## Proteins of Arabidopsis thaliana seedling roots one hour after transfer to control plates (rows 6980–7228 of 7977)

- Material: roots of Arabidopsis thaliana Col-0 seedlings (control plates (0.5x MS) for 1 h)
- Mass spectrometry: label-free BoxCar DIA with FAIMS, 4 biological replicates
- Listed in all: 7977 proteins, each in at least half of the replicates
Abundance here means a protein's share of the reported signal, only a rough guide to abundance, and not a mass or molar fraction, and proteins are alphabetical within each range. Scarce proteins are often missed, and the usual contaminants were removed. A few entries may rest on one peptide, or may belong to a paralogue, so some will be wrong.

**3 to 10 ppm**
gene_or_accession	accession	description
AAP1	Q42400	Amino acid permease 1
ABC1K1	Q8RWG1	Protein ACTIVITY OF BC1 COMPLEX KINASE 1, chloroplastic
ABCI10	Q8H1R4	ABC transporter I family member 10
AGM2	Q9FYG0	Arabinogalactan O-methyltransferase 2
AHL20	Q8GWQ2	AT-hook motif nuclear-localized protein 20
AHL5	Q8GXB3	AT-hook motif nuclear-localized protein 5
ALMT9	Q9LS46	Aluminum-activated malate transporter 9
ALT3	Q8W583	Acyl-acyl carrier protein thioesterase ATL3, chloroplastic
APC2	Q8H1U5	Anaphase-promoting complex subunit 2
APC5	Q8H1U4	Anaphase-promoting complex subunit 5
ARP	P45951	DNA-(apurinic or apyrimidinic site) endonuclease, chloroplastic
ASB2	Q9FJM5	Anthranilate synthase beta subunit 2, chloroplastic
At1g08050	AT1G08050	Zinc finger (C3HC4-type RING finger) family protein
At1g08760	AT1G08760	GPI-anchored adhesin-like protein%2C putative (DUF936)
At1g10140	AT1G10140	At1g10140
At1g10410	AT1G10410	CW14 protein (DUF1336)
At1g10455	Q9XIK5	B3 domain-containing protein At1g10455
At1g11240	AT1G11240	ribosomal RNA-processing protein
At1g12850	AT1G12850	Phosphoglycerate mutase family protein
At1g14170	AT1G14170	RNA-binding KH domain-containing protein
At1g14390	Q9M9S4	Probable LRR receptor-like serine/threonine-protein kinase At1g14390
At1g15740	AT1G15740	Leucine-rich repeat family protein
AT1G16810	AT1G16810	7-dehydrocholesterol reductase-like protein
At1g16860	Q9FZ45	Uncharacterized membrane protein At1g16860
AT1G17450	AT1G17450	B-block binding subunit of TFIIIC
AT1G18460.1	AT1G18460.1	alpha/beta-Hydrolases superfamily protein
At1g29370	AT1G29370	RNA polymerase II degradation factor-like protein (DUF1296)
At1g29670	Q9C7N4	GDSL esterase/lipase At1g29670
At1g30910	AT1G30910	Molybdenum cofactor sulfurase family protein
At1g32160	AT1G32160	beta-casein (DUF760)
At1g32360	Q9LQM3	Zinc finger CCCH domain-containing protein 12
At1g48440	AT1G48440	B-cell receptor-associated 31-like protein
At1g54890	AT1G54890	Late embryogenesis abundant (LEA) protein-like protein
AT1G56200.1	AT1G56200.1	embryo defective 1303
AT1G56680	AT1G56680	Chitinase family protein
AT1G65920	AT1G65920	Regulator of chromosome condensation (RCC1) family with FYVE zinc finger domain-containing protein
AT1G67420	AT1G67420	Zn-dependent exopeptidases superfamily protein
At1g67870	AT1G67870	glycine-rich protein
At1g71430	AT1G71430	Uncharacterized protein
At1g73740	AT1G73740	UDP-Glycosyltransferase superfamily protein
AT1G75210	AT1G75210	HAD-superfamily hydrolase%2C subfamily IG%2C 5'-nucleotidase
AT2G03140	AT2G03140	alpha/beta-Hydrolases superfamily protein
At2g03480	Q3EC77	Probable methyltransferase PMT5
At2g15710	AT2G15710	TRAF-like family protein
At2g18240	Q9ZPV7	Protein RER1D
At2g25360	AT2G25360	RING/U-box superfamily protein
At2g37160	AT2G37160	Transducin/WD40 repeat-like superfamily protein
AT2G37195	AT2G37195	acyl-CoA-binding domain protein
AT2G40630	AT2G40630	Uncharacterized conserved protein (UCP030365)
AT2G43720	AT2G43720	FAM136A-like protein (DUF842)
At2g44200	AT2G44200	pre-mRNA splicing factor domain-containing protein
At2g44730	AT2G44730	Alcohol dehydrogenase transcription factor Myb/SANT-like family protein
At2g45180	AT2G45180	Bifunctional inhibitor/lipid-transfer protein/seed storage 2S albumin superfamily protein
AT2G45330	AT2G45330	RNA 2'-phosphotransferase%2C Tpt1 / KptA family
AT2G45730.1	AT2G45730.1	eukaryotic initiation factor 3 gamma subunit family protein
At2g46150	AT2G46150	Late embryogenesis abundant (LEA) hydroxyproline-rich glycoprotein family
AT3G01860	AT3G01860	Uncharacterized protein At3g01860
AT3G02510	AT3G02510	Regulator of chromosome condensation (RCC1) family protein
AT3G05050	AT3G05050	Protein kinase superfamily protein
AT3G07565	AT3G07565	histone H2A deubiquitinase (DUF3755)
At3g07568	AT3G07568	fanconi anemia group D2 protein
AT3G17450	AT3G17450	hAT dimerization domain-containing protein
At3g17520	AT3G17520	Late embryogenesis abundant protein (LEA) family protein
At3g19895	AT3G19895	RING/U-box superfamily protein
AT3G20090	AT3G20090	cytochrome P450%2C family 705%2C subfamily A%2C polypeptide 18
At3g20240	Q9LJX5	Probable mitochondrial adenine nucleotide transporter BTL1
AT3G21530	AT3G21530	DNAse I-like superfamily protein
AT3G24420.1	AT3G24420.1	alpha/beta-Hydrolases superfamily protein
At3g24670	Q9LJ42	Probable pectate lyase 10
At3g27560	AT3G27560	Protein kinase superfamily protein
AT3G48770.1	AT3G48770.1	ATP/DNA binding protein
AT3G51710.1	AT3G51710.1	D-mannose binding lectin protein with Apple-like carbohydrate-binding domain-containing protein
At3g52120	Q94C11	SURP and G-patch domain-containing protein 1-like protein
At3g56060	AT3G56060	Glucose-methanol-choline (GMC) oxidoreductase family protein
AT3G57220.1	AT3G57220.1	Glycosyl transferase family 4 protein
AT3G59080	AT3G59080	Eukaryotic aspartyl protease family protein
AT3G61690	AT3G61690	nucleotidyltransferase
At3g62580	AT3G62580	Late embryogenesis abundant protein (LEA) family protein
At4g02400	AT4G02400	U3 ribonucleoprotein (Utp) family protein
AT4G04190	AT4G04190	transmembrane protein
At4g07390	Q8VY63	Mannose-P-dolichol utilization defect 1 protein homolog 2
At4g10930	Q8L7I1	Uncharacterized protein At4g10930
At4g12300	AT4G12300	cytochrome P450%2C family 706%2C subfamily A%2C polypeptide 4
AT4G13630.1	AT4G13630.1	zein-binding protein (Protein of unknown function%2C DUF593)
AT4G14740	AT4G14740	auxin canalization protein (DUF828)
AT4G14930	AT4G14930	Survival protein SurE-like phosphatase/nucleotidase
AT4G15010	AT4G15010	Mitochondrial substrate carrier family protein
AT4G17480	AT4G17480	alpha/beta-Hydrolases superfamily protein
At4g22440	AT4G22440	Uncharacterized protein
At4g23510	AT4G23510	Disease resistance protein (TIR-NBS-LRR class) family
AT4G25310	AT4G25310	2-oxoglutarate (2OG) and Fe(II)-dependent oxygenase superfamily protein
AT4G25620	AT4G25620	hydroxyproline-rich glycoprotein family protein
AT4G25770	AT4G25770	alpha/beta-Hydrolases superfamily protein
AT4G28820	AT4G28820	HIT-type Zinc finger family protein
At4g30220	Q9SUM2	Probable small nuclear ribonucleoprotein F
At4g37100	AT4G37100	Pyridoxal phosphate (PLP)-dependent transferases superfamily protein
AT4G37370.1	AT4G37370.1	cytochrome P450%2C family 81%2C subfamily D%2C polypeptide 8
AT4G38040	AT4G38040	Exostosin family protein
At4g40042	AT4G40042	Microsomal signal peptidase 12 kDa subunit (SPC12)
At5g01110	Q9LFC5	Pentatricopeptide repeat-containing protein At5g01110
AT5G01950	AT5G01950	Leucine-rich repeat protein kinase family protein
At5g06050	Q9FG39	Probable methyltransferase PMT12
At5g08440	AT5G08440	transmembrane protein
AT5G08630	AT5G08630	DDT domain-containing protein
AT5G09390	AT5G09390	CD2-binding protein-like protein
AT5G10200.1	AT5G10200.1	ARM-repeat/Tetratricopeptide repeat (TPR)-like protein
AT5G10610.1	AT5G10610.1	cytochrome P450%2C family 81%2C subfamily K%2C polypeptide 1
AT5G11860.1	AT5G11860.1	SCP1-like small phosphatase 5
At5g13200	Q9LYV6	GEM-like protein 5
AT5G13310	AT5G13310	(thale cress) hypothetical protein
At5g15025	AT5G15025	paired amphipathic helix Sin3-like protein
At5g15880	AT5G15880	golgin family A protein
At5g24490	AT5G24490	30S ribosomal protein
AT5G24810	AT5G24810	ABC1 family protein
AT5G37480.1	AT5G37480.1	maltase-glucoamylase%2C intestinal protein
At5g39900	Q9FLE4	Translation factor GUF1 homolog, mitochondrial
AT5G40270.1	AT5G40270.1	HD domain-containing metal-dependent phosphohydrolase family protein
AT5G43140.1	AT5G43140.1	Peroxisomal membrane 22 kDa (Mpv17/PMP22) family protein
At5g43720	AT5G43720	rRNA-processing EFG1-like protein (DUF2361)
AT5G46020.1	AT5G46020.1	28 kDa heat/acid-stable phosphoprotein-like protein
At5g47940	AT5G47940	40S ribosomal protein S27
AT5G54370.1	AT5G54370.1	Late embryogenesis abundant (LEA) protein-like protein
At5g54780	AT5G54780	Ypt/Rab-GAP domain of gyp1p superfamily protein
AT5G60170	AT5G60170	RNA binding (RRM/RBD/RNP motifs) family protein
At5g61530	Q3E875	Uncharacterized Rho GTPase-activating protein At5g61530
At5g62330	AT5G62330	Uncharacterized protein
At5g64650	AT5G64650	Ribosomal protein L17 family protein
AT5G64830	AT5G64830	programmed cell death 2 C-terminal domain-containing protein
AT5G65120	AT5G65120	DNA-directed RNA polymerase subunit beta
At5g65840	AT5G65840	Thioredoxin superfamily protein
ATG11	Q9SUG7	Autophagy-related protein 11
ATG18F	Q9FH32	Autophagy-related protein 18f
AUG5	Q9FMB4	AUGMIN subunit 5
AUL1	Q9FWS1	Auxilin-like protein 1
B'DELTA	Q9ZQY6	Serine/threonine protein phosphatase 2A 55 kDa regulatory subunit B' delta isoform
B120	O81906	G-type lectin S-receptor-like serine/threonine-protein kinase B120
BAG1	Q0WUQ1	BAG family molecular chaperone regulator 1
BAM3	O23553	Beta-amylase 3, chloroplastic
BGLU10	Q93ZI4	Beta-glucosidase 10
BRR2C	Q9FNQ1	DExH-box ATP-dependent RNA helicase DExH14
CEPR1	Q9FGL5	Receptor protein-tyrosine kinase CEPR1
CERK	Q6USK2	Ceramide kinase
CESA7	Q9SWW6	Cellulose synthase A catalytic subunit 7 [UDP-forming]
CFBP1	P25851	Fructose-1,6-bisphosphatase 1, chloroplastic
CHR17	F4JY24	ISWI chromatin-remodeling complex ATPase CHR17
CKL4	Q8LPI7	Casein kinase 1-like protein 4
CLPD	P42762	Chaperone protein ClpD, chloroplastic
CML22	Q9LRN6	Probable calcium-binding protein CML22
CP12-1	O22914	Calvin cycle protein CP12-1, chloroplastic
CRA1	P15455	12S seed storage protein CRA1
CSD3	Q9FK60	Superoxide dismutase [Cu-Zn] 3
CTL2	Q9LSP9	Chitinase-like protein 2
CTR1	Q05609	Serine/threonine-protein kinase CTR1
CYCT1-5	Q9FKE6	Cyclin-T1-5
CYP37	P82869	Peptidyl-prolyl cis-trans isomerase CYP37, chloroplastic
DCP5-L	Q9FH77	Decapping 5-like protein
DHFS	F4JYE9	Dihydrofolate synthetase
DSC2	F4JWM0	Disease resistance-like protein DSC2
DSE1	Q3MV14	Protein DECREASED SIZE EXCLUSION LIMIT 1
ELM1	Q93YN4	Mitochondrial fission protein ELM1
EML4	Q08A72	Protein EMSY-LIKE 4
ERD10	P42759	Dehydrin ERD10
ESP3	Q8VY00	Pre-mRNA-splicing factor ATP-dependent RNA helicase DEAH1
ETR1	P49333	Ethylene receptor 1
FAR5	Q0WRB0	Probable fatty acyl-CoA reductase 5
FIP2	Q9SE95	FH protein interacting protein FIP2
FLXL1	Q93V84	Protein FLX-like 1
FRS4	Q6NQJ7	Protein FAR1-RELATED SEQUENCE 4
GA2OX6	Q9FZ21	Gibberellin 2-beta-dioxygenase 6
GK-2	Q9M682	Guanylate kinase 2
HDG10	Q9S9Z0	Homeobox-leucine zipper protein HDG10
JMJ22	Q67XX3	Arginine-specific demethylase JMJ22
JOX4	O80449	Jasmonate-induced oxygenase 4
KCS9	Q9SIX1	3-ketoacyl-CoA synthase 9
KMS1	Q5XF36	Vacuole membrane protein KMS1
KTN80.3	F4KB17	Katanin p80 WD40 repeat-containing subunit B1 homolog KTN80.3
LECRKS1	Q9M9E0	L-type lectin-domain containing receptor kinase S.1
LESV	Q5EAH9	Protein LIKE EARLY STARVATION, chloroplastic
LIG4	Q9LL84	DNA ligase 4
MBD9	Q9SGH2	Methyl-CpG-binding domain-containing protein 9
MED6	F4IXJ7	Mediator of RNA polymerase II transcription subunit 6
MLO6	Q94KB7	MLO-like protein 6
MMS19	Q0WVF8	MMS19 nucleotide excision repair protein homolog
MSRB7/MSRB8	Q8VY86	Peptide methionine sulfoxide reductase B7
MTN2	Q7XA67	5'-methylthioadenosine/S-adenosylhomocysteine nucleosidase
NAT12	Q3E7D0	Nucleobase-ascorbate transporter 12
NERD	Q9SIV5	Zinc finger CCCH domain-containing protein 19
NHL6	Q8LD98	NDR1/HIN1-like protein 6
NIK2	Q8RY65	Protein NSP-INTERACTING KINASE 2
NPF2.11	Q9LV10	Protein NRT1/ PTR FAMILY 2.11
NRAMP2	Q9C6B2	Metal transporter Nramp2
NRPB4	O48890	DNA-directed RNA polymerase II subunit 4
NUCL2	Q1PEP5	Nucleolin 2
PAP17	Q9SCX8	Purple acid phosphatase 17
PBL36	F4J0D2	Serine/threonine-protein kinase PBL36
PCMP-H59	Q9FI49	Pentatricopeptide repeat-containing protein At5g50990
PCO3	Q1G3U6	Plant cysteine oxidase 3
PDS5E	Q9S9P0	Sister chromatid cohesion protein PDS5 homolog E
PER20	Q9SLH7	Peroxidase 20
PHO1;H3	Q6R8G7	Phosphate transporter PHO1 homolog 3
PHOX1	F4IRM4	Protein PHOX1
PLP3B	Q8LCV1	Thioredoxin domain-containing protein PLP3B
PME33	Q9STY3	Probable pectinesterase/pectinesterase inhibitor 33
PME61	Q9FK05	Probable pectinesterase/pectinesterase inhibitor 61
PPA3	O82793	Soluble inorganic pyrophosphatase 3
PRN1	Q9LX49	Pirin-1
PRS1	Q42581	Ribose-phosphate pyrophosphokinase 1, chloroplastic
psaC	P62090	Photosystem I iron-sulfur center
PSAE1	Q9S831	Photosystem I reaction center subunit IV A, chloroplastic
PSAE2	Q9S714	Photosystem I reaction center subunit IV B, chloroplastic
PUB52	Q9FKG6	U-box domain-containing protein 52
PYL2	O80992	Abscisic acid receptor PYL2
RABG3D	Q9C820	Ras-related protein RABG3d
RBL	Q0WVH0	Protein REBELOTE
RH18	Q9FLB0	DEAD-box ATP-dependent RNA helicase 18
RH24	O22907	DEAD-box ATP-dependent RNA helicase 24
RH30	Q8W4R3	DEAD-box ATP-dependent RNA helicase 30
RH40	Q9SQV1	DEAD-box ATP-dependent RNA helicase 40
RIE1	Q8GUU2	E3 ubiquitin protein ligase RIE1
RLK7	F4I2N7	Receptor-like protein kinase 7
RPL13	Q9SYL9	Large ribosomal subunit protein uL13c
RPL18	Q9SX68	Large ribosomal subunit protein uL18c
RPL31C	P51420	Large ribosomal subunit protein eL31x
RPS6	Q8VY91	Small ribosomal subunit protein bS6c
RSA1	F4IS91	Protein SHORT ROOT IN SALT MEDIUM 1
RTM1	Q9SE37	Protein RESTRICTED TEV MOVEMENT 1
SAC2	Q94A27	Phosphoinositide phosphatase SAC2
SAG101	Q4F883	Senescence-associated carboxylesterase 101
SCL1	Q9SDQ3	Scarecrow-like protein 1
SEC23G	Q84WI4	Protein transport protein SEC23 G
SECA1	Q9SYI0	Protein translocase subunit SECA1, chloroplastic
SEU	Q8W234	Transcriptional corepressor SEUSS
SMD3A	Q9S7E6	Small nuclear ribonucleoprotein SmD3a
SP1	Q8L7N4	E3 ubiquitin-protein ligase SP1
SRT2	Q94AQ6	NAD-dependent protein deacylase SRT2
SSL5	Q9CAZ7	Protein STRICTOSIDINE SYNTHASE-LIKE 5
SULTR2;2	P92946	Sulfate transporter 2.2
SULTR4;1	Q9FY46	Sulfate transporter 4.1, chloroplastic
TADA	Q9S7I0	tRNA(adenine(34)) deaminase, chloroplastic
TAF10	O04173	Transcription initiation factor TFIID subunit 10
TBL39	Q9SIN2	Protein trichome birefringence-like 39
TCX5	Q9SZD1	Protein tesmin/TSO1-like CXC 5
TYRAAT2	Q9LMR3	Arogenate dehydrogenase 2, chloroplastic
UTR7	Q94B65	UDP-galactose/UDP-glucose transporter 7
WIP1	Q8GXA4	WPP domain-interacting protein 1
WRKY4	Q9XI90	Probable WRKY transcription factor 4
XTH9	Q8LDW9	Xyloglucan endotransglucosylase/hydrolase protein 9
YAO	Q9M0V4	U3 snoRNP-associated protein-like YAO
ZDP	Q84JE8	Polynucleotide 3'-phosphatase ZDP